Spata31f3 Protein SPATA31F3, Mus musculus [Q80YD3]

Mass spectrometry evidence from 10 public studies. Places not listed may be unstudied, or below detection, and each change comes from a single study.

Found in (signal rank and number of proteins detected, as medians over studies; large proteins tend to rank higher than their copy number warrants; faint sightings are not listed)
- sperm — rank 1600 of 4600 (2 studies, 1200 to 1900)
- testis — rank 3200 of 5500 (4 studies, 2100 to 4200)

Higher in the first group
- round spermatids vs late diplotene spermatocytes — sorted male germ cells from mouse testis — quantified only in Round spermatids (n=3)

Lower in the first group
- Tmem232 knockout vs wild type — sperm from the cauda epididymis of 8-week-old male mice — 3.2-fold (n=3)
- Mov10l1 conditional knockout vs littermate control — testes of adult mice — quantified only in Control (n=5)
- NHWD870 (4 mg/kg, 3 weeks) vs untreated — testis of six-week-old male C57 mice — 1.5-fold (n=3)

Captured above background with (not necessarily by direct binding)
- Flag-EZH1 pull-down vs untagged control — anti-FLAG pull-downs from testis nuclear extracts of adult mice — quantified only in EZH1-Flag (n=3)
- Flag-EZH2 pull-down vs untagged control — anti-FLAG pull-downs from testis nuclear extracts of adult mice — quantified only in EZH2-Flag (n=2)